## Leaf proteome of date palm grown under simulated summer versus winter climate (rows 1–250 of 501)

Young, well-watered date palm (Phoenix dactylifera) plants were grown for several weeks in climate chambers reproducing Saudi Arabian summer or winter conditions. The summer regime reached about 40 °C at noon against about 25 °C in winter, with a four-hour longer photoperiod, a higher daily light dose and drier air. Leaf proteins were quantified by label-free LC-MS/MS.

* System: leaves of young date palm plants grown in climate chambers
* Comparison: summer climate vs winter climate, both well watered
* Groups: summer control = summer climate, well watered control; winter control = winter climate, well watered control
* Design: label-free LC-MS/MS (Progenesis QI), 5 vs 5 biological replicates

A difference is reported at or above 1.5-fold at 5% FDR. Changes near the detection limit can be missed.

Of 2872 proteins compared, 232 were higher and 269 lower in “summer control” than in “winter control”.

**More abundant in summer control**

| gene or accession | protein name | fold | consistent replicates |
| --- | --- | --- | --- |
| XP_008776181.1 | 40S ribosomal protein S14-like | 20× | 5/5 |
| XP_008789695.1 | ras GTPase-activating protein-binding protein 1-like | 17× | 5/5 |
| XP_008801601.1 | ribulose bisphosphate carboxylase/oxygenase activase 2, chloroplastic-like isoform X1 | 14× | 5/5 |
| XP_008811876.1 | small heat shock protein, chloroplastic | 13× | 5/5 |
| XP_008800060.1 | uncharacterized protein LOC103714554 isoform X1 | 13× | 5/5 |
| XP_008803401.1 | 17.4 kDa class III heat shock protein | 12× | 5/5 |
| XP_008778972.1 | 18.1 kDa class I heat shock protein-like | 10× | 5/5 |
| XP_008797179.1 | heat shock protein 83-like | 10× | 5/5 |
| XP_008810663.1 | chaperone protein ClpB1 | 10× | 5/5 |
| XP_008801780.1 | heat shock protein 83 | 9.7× | 5/5 |
| XP_008776568.1 | THO complex subunit 4A-like | 9.6× | 5/5 |
| XP_008805523.1 | photosystem I reaction center subunit V, chloroplastic-like | 9.2× | 5/5 |
| XP_008776796.1 | protein TRI1-like | 8× | 5/5 |
| XP_008781973.1 | 22.0 kDa class IV heat shock protein-like | 7.8× | 5/5 |
| XP_008804619.1 | chaperone protein ClpB1-like | 7.2× | 5/5 |
| XP_008778475.1 | uncharacterized protein LOC103698260 | 7.1× | 5/5 |
| XP_008793269.1 | 17.3 kDa class II heat shock protein-like | 6.7× | 5/5 |
| XP_008809390.1 | protochlorophyllide reductase-like | 6.2× | 5/5 |
| XP_008780016.1 | dehydrogenase/reductase SDR family member 13-like isoform X1 | 6.2× | 5/5 |
| XP_008813774.1 | protein HEAT-STRESS-ASSOCIATED 32 | 6.1× | 5/5 |
| XP_008787591.1 | sanguinarine reductase | 5.8× | 5/5 |
| XP_008792025.1 | 26.5 kDa heat shock protein, mitochondrial | 5.6× | 5/5 |
| XP_008802766.1 | probable mediator of RNA polymerase II transcription subunit 37c | 5.4× | 5/5 |
| XP_008808923.1 | 17.1 kDa class II heat shock protein-like | 5.1× | 5/5 |
| XP_008803899.1 | 16.0 kDa heat shock protein, peroxisomal | 4.8× | 5/5 |
| XP_008796758.1 | cysteine synthase | 4.7× | 5/5 |
| XP_008785453.1 | 18.1 kDa class I heat shock protein-like | 4.5× | 5/5 |
| XP_008777641.1 | small heat shock protein, chloroplastic-like isoform X1 | 4.5× | 5/5 |
| XP_008812036.1 | probable mediator of RNA polymerase II transcription subunit 37c | 4.4× | 5/5 |
| XP_008809220.1 | ruBisCO large subunit-binding protein subunit beta, chloroplastic | 4.3× | 5/5 |
| XP_008782190.1 | protein CutA 1, chloroplastic | 4.3× | 5/5 |
| XP_008797955.1 | zeaxanthin 7,8(7',8')-cleavage dioxygenase, chromoplastic | 4× | 5/5 |
| XP_008802626.1 | ATP-dependent zinc metalloprotease FTSH 6, chloroplastic-like | 3.9× | 5/5 |
| XP_008813737.1 | superoxide dismutase | 3.8× | 5/5 |
| XP_008778916.1 | probable aquaporin PIP1-2 | 3.8× | 5/5 |
| XP_008793722.2 | cytochrome P450 71A1-like | 3.7× | 5/5 |
| XP_008795939.1 | isoflavone reductase-like protein | 3.4× | 5/5 |
| XP_008788871.1 | putative pentatricopeptide repeat-containing protein At5g52630 | 3.4× | 5/5 |
| XP_008795180.1 | protein CutA 1, chloroplastic-like | 3.4× | 5/5 |
| XP_008810145.1 | heat shock 70 kDa protein 8 isoform X1 | 3.4× | 5/5 |
| XP_008790954.1 | cinnamoyl-CoA reductase 1-like isoform X1 | 3.4× | 5/5 |
| XP_008804718.1 | photosystem II 10 kDa polypeptide, chloroplastic-like | 3.3× | 5/5 |
| XP_008785731.1 | probable zinc metallopeptidase EGY3, chloroplastic | 3.3× | 5/5 |
| XP_008787037.1 | AT-hook motif nuclear-localized protein 10-like isoform X1 | 3.3× | 5/5 |
| XP_008775040.1 | NADH dehydrogenase [ubiquinone] 1 alpha subcomplex subunit 6 | 3.1× | 5/5 |
| XP_008794657.1 | 70 kDa peptidyl-prolyl isomerase-like | 3.1× | 5/5 |
| XP_008778812.1 | 70 kDa peptidyl-prolyl isomerase-like isoform X1 | 3× | 5/5 |
| XP_008779509.1 | alpha-terpineol synthase, chloroplastic-like, partial | 3× | 5/5 |
| XP_008796768.1 | ferredoxin-1 | 3× | 5/5 |
| XP_008803228.1 | ruBisCO large subunit-binding protein subunit beta, chloroplastic-like | 2.9× | 5/5 |
| XP_008781974.1 | 22.0 kDa class IV heat shock protein-like | 2.8× | 5/5 |
| XP_008811258.1 | calcyclin-binding protein-like | 2.8× | 5/5 |
| XP_008782319.1 | 18.1 kDa class I heat shock protein-like | 2.8× | 5/5 |
| XP_008783578.1 | FAM10 family protein At4g22670 | 2.8× | 5/5 |
| XP_008794003.1 | glycine-rich RNA-binding protein RZ1C isoform X1 | 2.8× | 5/5 |
| XP_008809506.1 | uncharacterized protein LOC103721191 isoform X1 | 2.7× | 5/5 |
| XP_008806887.1 | remorin | 2.7× | 5/5 |
| XP_008779837.1 | cysteine synthase-like | 2.7× | 5/5 |
| XP_008777423.1 | nicotinamidase 2-like | 2.7× | 5/5 |
| XP_008797697.1 | putative uncharacterized protein YDL057W | 2.6× | 5/5 |
| XP_008791864.1 | activator of 90 kDa heat shock protein ATPase homolog 1 | 2.6× | 5/5 |
| XP_008805904.1 | 14-3-3 protein 6-like | 2.6× | 5/5 |
| XP_008779550.1 | cysteine synthase-like | 2.6× | 5/5 |
| XP_008794364.1 | heat shock 70 kDa protein-like | 2.5× | 5/5 |
| XP_008782121.1 | probable protein phosphatase 2C 62 | 2.5× | 5/5 |
| XP_008777668.1 | delta-1-pyrroline-5-carboxylate synthase-like isoform X2 | 2.5× | 5/5 |
| XP_008796901.1 | phosphoglycerate mutase-like protein AT74H isoform X1 | 2.5× | 5/5 |
| XP_008792997.1 | calcyclin-binding protein-like | 2.4× | 5/5 |
| XP_008810456.1 | thioredoxin-1-like | 2.4× | 5/5 |
| XP_008813506.1 | eukaryotic translation initiation factor 3 subunit H-like | 2.4× | 5/5 |
| XP_008800114.1 | LOW QUALITY PROTEIN: S-norcoclaurine synthase 2-like | 2.3× | 5/5 |
| XP_008804207.1 | protein DJ-1 homolog D | 2.3× | 5/5 |
| XP_008799683.1 | uncharacterized protein LOC103714270 | 2.3× | 5/5 |
| XP_017701332.1 | probable aquaporin PIP2-6 | 2.3× | 5/5 |
| XP_008812232.1 | 2,3-bisphosphoglycerate-independent phosphoglycerate mutase-like | 2.3× | 5/5 |
| XP_008785092.1 | endoplasmic reticulum metallopeptidase 1 | 2.3× | 5/5 |
| XP_008793536.1 | oxygen-evolving enhancer protein 2, chloroplastic-like | 2.3× | 5/5 |
| XP_008790574.1 | uncharacterized protein LOC103707741 | 2.3× | 5/5 |
| XP_008802359.1 | 2,3-dimethylmalate lyase | 2.3× | 5/5 |
| XP_017701929.1 | LOW QUALITY PROTEIN: protein TolB-like | 2.2× | 5/5 |
| XP_017698933.1 | 2,3-bisphosphoglycerate-independent phosphoglycerate mutase-like | 2.2× | 5/5 |
| XP_008801147.1 | 14-3-3-like protein | 2.2× | 5/5 |
| XP_008804356.1 | protein C2-DOMAIN ABA-RELATED 4-like | 2.2× | 5/5 |
| XP_008792377.1 | allene oxide cyclase 4, chloroplastic-like | 2.2× | 5/5 |
| XP_008774995.1 | microsomal glutathione S-transferase 3-like | 2.2× | 5/5 |
| XP_008789164.1 | ubiquitin-activating enzyme E1 1 isoform X1 | 2.2× | 5/5 |
| XP_008790633.1 | uncharacterized protein LOC103707776 | 2.2× | 5/5 |
| XP_008791277.1 | cysteine synthase-like | 2.2× | 5/5 |
| XP_008812326.1 | pheophorbide a oxygenase, chloroplastic | 2.1× | 5/5 |
| XP_008782902.1 | 20 kDa chaperonin, chloroplastic-like isoform X1 | 2.1× | 5/5 |
| XP_008781976.1 | uncharacterized protein LOC103701618 | 2.1× | 5/5 |
| XP_008804765.1 | polyadenylate-binding protein 2-like isoform X1 | 2.1× | 5/5 |
| XP_017701630.1 | class I heat shock protein-like | 2.1× | 5/5 |
| XP_008810772.1 | probable protein phosphatase 2C 60 isoform X1 | 2.1× | 5/5 |
| XP_008783579.2 | ribosome-binding factor PSRP1, chloroplastic | 2.1× | 5/5 |
| XP_008775175.1 | glutamate--tRNA ligase, cytoplasmic | 2.1× | 5/5 |
| XP_008788991.1 | beta-hexosaminidase 1-like isoform X1 | 2.1× | 5/5 |
| XP_008777817.1 | uncharacterized protein LOC103697684 | 2.1× | 5/5 |
| XP_008783896.1 | protein DJ-1 homolog B-like | 2× | 5/5 |
| XP_008789558.1 | ruBisCO large subunit-binding protein subunit alpha-like | 2× | 5/5 |
| XP_008791068.1 | GEM-like protein 5 | 2× | 5/5 |
| XP_008797667.1 | universal stress protein A-like protein | 2× | 5/5 |
| XP_008789355.1 | catalase isozyme 1-like | 2× | 5/5 |
| XP_008793927.1 | 60S ribosomal protein L3-2 | 2× | 5/5 |
| XP_008807249.1 | uncharacterized protein LOC103719676 | 2× | 5/5 |
| XP_008796849.1 | hsp70-Hsp90 organizing protein 3 | 2× | 5/5 |
| XP_008791763.1 | ATP-dependent (S)-NAD(P)H-hydrate dehydratase | 2× | 5/5 |
| XP_008784622.1 | putative cinnamyl alcohol dehydrogenase 4 isoform X1 | 2× | 5/5 |
| XP_008786859.1 | 10 kDa chaperonin-like | 2× | 5/5 |
| XP_008812743.1 | beta-adaptin-like protein C | 2× | 5/5 |
| XP_008810807.1 | chaperonin CPN60-2, mitochondrial | 2× | 5/5 |
| XP_008809782.1 | sorbitol dehydrogenase-like | 1.9× | 5/5 |
| XP_008798591.1 | mitochondrial-processing peptidase subunit alpha | 1.9× | 5/5 |
| XP_008796927.1 | chaperone protein ClpB3, mitochondrial | 1.9× | 5/5 |
| XP_008797137.1 | peptidyl-prolyl cis-trans isomerase FKBP19, chloroplastic isoform X1 | 1.9× | 5/5 |
| XP_008792848.1 | LOW QUALITY PROTEIN: probable nucleoredoxin 1 | 1.9× | 5/5 |
| XP_008792944.1 | 70 kDa peptidyl-prolyl isomerase-like | 1.9× | 5/5 |
| XP_008796193.1 | superoxide dismutase | 1.9× | 5/5 |
| XP_008776921.1 | PGR5-like protein 1A, chloroplastic isoform X1 | 1.9× | 5/5 |
| XP_008797336.1 | cysteine synthase | 1.9× | 5/5 |
| XP_008810682.1 | uncharacterized protein LOC103722041 | 1.9× | 5/5 |
| XP_008805585.1 | pyrophosphate--fructose 6-phosphate 1-phosphotransferase subunit beta | 1.9× | 5/5 |
| XP_008775307.1 | sulfite oxidase-like | 1.9× | 5/5 |
| XP_008781063.1 | glucose-6-phosphate 1-dehydrogenase 4, chloroplastic isoform X1 | 1.9× | 5/5 |
| XP_008794663.2 | stearoyl-[acyl-carrier-protein] 9-desaturase, chloroplastic | 1.9× | 5/5 |

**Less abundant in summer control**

| id | description | fold | consistent replicates |
| --- | --- | --- | --- |
| XP_008788521.1 | trans-cinnamate 4-monooxygenase-like | 53× | 3/3 |
| XP_008796386.1 | 60S ribosomal protein L18a-like | 52× | 2/2 |
| XP_008777432.1 | uncharacterized protein LOC103697371 | 51× | 2/2 |
| XP_008782163.1 | phospho-2-dehydro-3-deoxyheptonate aldolase 2, chloroplastic-like | 25× | 5/5 |
| XP_008789541.1 | ABC transporter F family member 1-like isoform X2 | 22× | 5/5 |
| XP_008783703.1 | uncharacterized protein LOC103702865 isoform X1 | 20× | 5/5 |
| XP_008789658.1 | plasma membrane ATPase 4-like isoform X2 | 19× | 4/4 |
| XP_008798483.1 | cytochrome b561 and DOMON domain-containing protein At5g47530-like | 17× | 4/4 |
| XP_008811199.1 | proteasome subunit alpha type-2-A-like | 16× | 3/3 |
| XP_008778300.1 | 50S ribosomal protein L1, chloroplastic-like | 16× | 5/5 |
| XP_008785415.1 | ATP-dependent zinc metalloprotease FTSH 7, chloroplastic | 15× | 5/5 |
| XP_008807097.1 | uncharacterized protein LOC103719566 isoform X1 | 14× | 5/5 |
| XP_008788092.1 | uncharacterized protein LOC103705955 isoform X1 | 13× | 5/5 |
| XP_008778078.1 | probable galactinol--sucrose galactosyltransferase 2 | 13× | 5/5 |
| XP_008800644.1 | S-adenosylmethionine synthase 1 | 11× | 5/5 |
| XP_008801227.1 | probable fatty acyl-CoA reductase 4 | 11× | 5/5 |
| XP_008775714.1 | peptide methionine sulfoxide reductase B3, chloroplastic-like | 11× | 5/5 |
| XP_008784544.1 | eukaryotic translation initiation factor 3 subunit A-like | 10× | 5/5 |
| XP_008789499.1 | beta-adaptin-like protein C | 10× | 4/4 |
| XP_008788601.1 | proteasome-associated protein ECM29 homolog | 9.6× | 5/5 |
| XP_008777537.1 | ATP-dependent zinc metalloprotease FTSH 5, mitochondrial-like isoform X1 | 9.4× | 2/2 |
| XP_008777721.1 | cellulose synthase-like protein G2 isoform X1 | 9× | 5/5 |
| XP_008803049.1 | E3 ubiquitin-protein ligase RING1-like | 8.8× | 4/4 |
| XP_008811726.1 | LOW QUALITY PROTEIN: ABC transporter C family member 8 | 8.6× | 5/5 |
| XP_008781238.1 | cytochrome P450 71A1-like isoform X1 | 8.6× | 5/5 |
| XP_008796412.1 | GDT1-like protein 2, chloroplastic | 8.2× | 4/4 |
| XP_008802791.1 | non-specific phospholipase C1 | 8.1× | 5/5 |
| XP_008787242.1 | soluble inorganic pyrophosphatase 6, chloroplastic-like | 8× | 4/5 |
| XP_008795124.1 | serine/threonine-protein phosphatase BSL1 homolog | 7.9× | 5/5 |
| XP_008793683.1 | glycine-rich RNA-binding protein 4, mitochondrial-like | 7.9× | 4/4 |
| XP_008797107.1 | chalcone synthase 1 | 7.6× | 5/5 |
| XP_008809020.1 | methanol O-anthraniloyltransferase-like | 7.6× | 5/5 |
| XP_008795778.1 | 60S ribosomal protein L19-3 | 7.5× | 5/5 |
| XP_008805257.1 | DEAD-box ATP-dependent RNA helicase 53-like | 7.5× | 5/5 |
| XP_008804793.1 | uncharacterized protein LOC103717975 | 7.4× | 5/5 |
| XP_008804727.1 | uncharacterized N-acetyltransferase p20-like | 7.3× | 5/5 |
| XP_008784494.1 | cell division cycle protein 48 homolog | 7× | 5/5 |
| XP_008785019.1 | flavonol 4'-sulfotransferase-like | 6.9× | 5/5 |
| XP_008794935.1 | serine carboxypeptidase 1-like | 6.8× | 5/5 |
| XP_008802554.1 | 5'-methylthioadenosine/S-adenosylhomocysteine nucleosidase 2-like | 6.8× | 5/5 |
| XP_008787776.1 | serine/threonine-protein phosphatase BSL3 isoform X1 | 6.7× | 5/5 |
| XP_008790943.1 | villin-3-like | 6.5× | 5/5 |
| XP_017701996.1 | uridine 5'-monophosphate synthase-like | 6.3× | 4/4 |
| XP_008806101.1 | sorting nexin 1 isoform X1 | 5.9× | 5/5 |
| XP_008776574.1 | 40S ribosomal protein S25-like | 5.8× | 5/5 |
| XP_008782560.2 | LOW QUALITY PROTEIN: protease Do-like 7 | 5.5× | 5/5 |
| XP_008795699.1 | ADP,ATP carrier protein 1, mitochondrial-like | 5.5× | 5/5 |
| XP_008794133.1 | flavonoid 3'-monooxygenase-like | 5.5× | 5/5 |
| XP_008808023.1 | ATP sulfurylase 1, chloroplastic-like | 5.4× | 5/5 |
| XP_008809918.1 | brefeldin A-inhibited guanine nucleotide-exchange protein 5 | 5.4× | 4/4 |
| XP_008794944.1 | SEC23-interacting protein-like | 5.3× | 5/5 |
| XP_008800358.1 | protein THYLAKOID FORMATION1, chloroplastic-like | 5.3× | 5/5 |
| XP_008790737.1 | 60S ribosomal protein L7a-1 | 5.1× | 5/5 |
| XP_017699611.1 | protein transport protein SEC13 homolog B-like | 5.1× | 4/4 |
| XP_008780879.1 | 1,4-alpha-glucan-branching enzyme 3, chloroplastic/amyloplastic isoform X1 | 5.1× | 5/5 |
| XP_008793236.1 | transmembrane 9 superfamily member 7-like | 4.8× | 5/5 |
| XP_008778670.1 | ATP-dependent Clp protease ATP-binding subunit ClpA homolog CD4B, chloroplastic-like | 4.7× | 5/5 |
| XP_008780978.1 | chorismate mutase 3, chloroplastic | 4.5× | 5/5 |
| XP_008785254.1 | phenylalanine ammonia-lyase-like | 4.5× | 5/5 |
| XP_008800823.1 | universal stress protein PHOS34-like isoform X1 | 4.5× | 5/5 |
| XP_008787443.1 | protein BTR1 | 4.4× | 5/5 |
| XP_008784613.1 | ATP-dependent zinc metalloprotease FTSH 8, mitochondrial-like | 4.3× | 5/5 |
| XP_008808003.2 | LOW QUALITY PROTEIN: nitronate monooxygenase | 4.3× | 5/5 |
| XP_017701052.1 | putative transcription elongation factor SPT5 homolog 1 | 4.3× | 4/4 |
| XP_008807550.1 | lipoxygenase 6, chloroplastic | 4.3× | 5/5 |
| XP_008776918.1 | leucoanthocyanidin dioxygenase-like | 4.2× | 5/5 |
| XP_008778462.1 | scopoletin glucosyltransferase-like | 4.2× | 5/5 |
| XP_008784770.1 | bifunctional epoxide hydrolase 2-like isoform X1 | 4.1× | 5/5 |
| XP_008788295.1 | probable phosphoribosylformylglycinamidine synthase, chloroplastic/mitochondrial | 4.1× | 5/5 |
| XP_008782475.1 | 40S ribosomal protein S23 | 4× | 5/5 |
| XP_008808868.1 | pre-mRNA-processing protein 40A-like isoform X1 | 4× | 5/5 |
| XP_008813615.1 | uncharacterized protein LOC103724202, partial | 4× | 5/5 |
| XP_008789550.1 | cell division cycle protein 48 homolog | 3.9× | 5/5 |
| XP_008777102.1 | early light-induced protein 1, chloroplastic-like | 3.9× | 5/5 |
| XP_008778259.1 | LOW QUALITY PROTEIN: protein TRIGALACTOSYLDIACYLGLYCEROL 4, chloroplastic-like | 3.9× | 5/5 |
| XP_008784451.1 | acyl-coenzyme A oxidase 3, peroxisomal-like | 3.8× | 5/5 |
| XP_008799837.1 | protein LURP-one-related 15-like | 3.8× | 5/5 |
| XP_008797891.1 | vacuolar-processing enzyme | 3.8× | 5/5 |
| XP_008784528.1 | heat shock cognate 70 kDa protein 2-like | 3.8× | 5/5 |
| XP_008788049.1 | uncharacterized protein LOC103705917 | 3.7× | 5/5 |
| XP_008796904.1 | ER membrane protein complex subunit 2-A-like | 3.7× | 5/5 |
| XP_008797642.1 | protein DOWNY MILDEW RESISTANCE 6-like | 3.7× | 5/5 |
| XP_008792935.1 | putative quinone-oxidoreductase homolog, chloroplastic | 3.6× | 5/5 |
| XP_008802675.1 | probable Xaa-Pro aminopeptidase P isoform X1 | 3.6× | 5/5 |
| XP_008792825.1 | beta-glucosidase 1-like | 3.6× | 5/5 |
| XP_008809354.1 | ADP,ATP carrier protein 2, chloroplastic | 3.6× | 5/5 |
| XP_008798297.1 | 3-hydroxyisobutyryl-CoA hydrolase-like protein 5 | 3.6× | 5/5 |
| XP_008802761.1 | heat shock cognate 70 kDa protein 2-like | 3.6× | 5/5 |
| XP_017700223.1 | probable UDP-arabinopyranose mutase 2 | 3.6× | 5/5 |
| XP_008790911.1 | phospho-2-dehydro-3-deoxyheptonate aldolase 1, chloroplastic-like | 3.6× | 5/5 |
| XP_008812600.1 | ABC transporter C family member 14-like | 3.5× | 5/5 |
| XP_008795572.1 | subtilisin-like protease SBT3.17 | 3.5× | 5/5 |
| XP_008799292.1 | acyltransferase-like protein At1g54570, chloroplastic isoform X1 | 3.5× | 5/5 |
| XP_008800912.1 | probable V-type proton ATPase subunit H | 3.3× | 5/5 |
| XP_008784783.1 | 40S ribosomal protein S12-like isoform X1 | 3.3× | 5/5 |
| XP_008790700.1 | aspartokinase 2, chloroplastic-like | 3.3× | 5/5 |
| XP_008777191.1 | naringenin,2-oxoglutarate 3-dioxygenase-like | 3.3× | 5/5 |
| XP_017702129.1 | THO complex subunit 4A-like | 3.3× | 5/5 |
| XP_008782542.1 | eukaryotic initiation factor 4A-15-like | 3.3× | 5/5 |
| XP_008786242.1 | argininosuccinate lyase, chloroplastic | 3.3× | 5/5 |
| XP_008805047.1 | NADH dehydrogenase [ubiquinone] 1 beta subcomplex subunit 7 | 3.3× | 5/5 |
| XP_008788072.1 | diphosphomevalonate decarboxylase MVD2-like | 3.2× | 5/5 |
| XP_008790947.1 | mitochondrial Rho GTPase 1 | 3.1× | 5/5 |
| XP_008806253.1 | probable protein phosphatase 2C 5 | 3.1× | 5/5 |
| XP_008786540.1 | pathogen-related protein-like | 3.1× | 5/5 |
| XP_008805340.1 | UBP1-associated protein 2A-like | 3.1× | 5/5 |
| XP_008778621.1 | K(+) efflux antiporter 2, chloroplastic | 3.1× | 5/5 |
| XP_017697412.1 | protein DETOXIFICATION 41 | 3.1× | 5/5 |
| XP_008786137.1 | GTP-binding protein TypA/BipA homolog isoform X3 | 3× | 5/5 |
| XP_008811378.1 | 6-phosphogluconate dehydrogenase, decarboxylating 1, chloroplastic-like | 3× | 5/5 |
| XP_008795203.1 | nucleoid-associated protein At2g24020, chloroplastic-like | 3× | 5/5 |
| XP_008775280.1 | cysteine proteinase 1-like | 3× | 5/5 |
| XP_008795765.1 | probable acyl-CoA dehydrogenase IBR3 | 3× | 5/5 |
| XP_008783595.1 | ATP phosphoribosyltransferase, chloroplastic-like isoform X1 | 3× | 5/5 |
| XP_008806875.1 | oxalate--CoA ligase | 2.9× | 5/5 |
| XP_017701293.1 | probable inorganic phosphate transporter 1-8 | 2.9× | 5/5 |
| XP_008788670.1 | callose synthase 10 | 2.9× | 5/5 |
| XP_008777855.2 | 1-(5-phosphoribosyl)-5-[(5-phosphoribosylamino)methylideneamino] imidazole-4-carboxamide isomerase, chloroplastic, partial | 2.9× | 5/5 |
| XP_008795642.1 | elongation factor 1-delta 1-like | 2.9× | 5/5 |
| XP_008804777.1 | 40S ribosomal protein S6 | 2.9× | 5/5 |
| XP_017697752.1 | protein FLX-like 3 | 2.9× | 5/5 |
| XP_008792800.1 | ERBB-3 BINDING PROTEIN 1 | 2.8× | 5/5 |
| XP_017697371.1 | pyruvate kinase isozyme G, chloroplastic-like | 2.8× | 5/5 |
| XP_008797532.1 | dihydroflavonol-4-reductase | 2.8× | 5/5 |
| XP_008784306.1 | 12-oxophytodienoate reductase 7 | 2.8× | 5/5 |

Heat shock proteins, including small HSPs of several classes, HSP83 and the disaggregase ClpB1, are much more abundant under summer conditions. Enzymes of the shikimate and phenylpropanoid pathways, such as trans-cinnamate 4-monooxygenase, a phospho-2-dehydro-3-deoxyheptonate aldolase and chorismate mutase 3, are lower. Because the two regimes differ in day length, light dose and humidity as well as temperature, not every change can be attributed to heat alone.